## Alpha-galactosidase (Amuc_1187), Akkermansia muciniphila

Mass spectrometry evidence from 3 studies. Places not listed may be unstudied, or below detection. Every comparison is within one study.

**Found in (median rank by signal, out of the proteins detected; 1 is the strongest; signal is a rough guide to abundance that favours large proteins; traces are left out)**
- cultured cells [rank 410 of 1100 (2 studies, 330 to 480)]
- feces (Mus musculus with Bacteroides caecimuris with Akkermansia muciniphila) [rank 2500 of 3900 (1 study)]

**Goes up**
- feces of gnotobiotic mice colonized with Bacteroides caecimuris; added Akkermansia muciniphila vs Bacteroides caecimuris alone, in control mice: quantified only in wild type, +Akkermansia (n=6)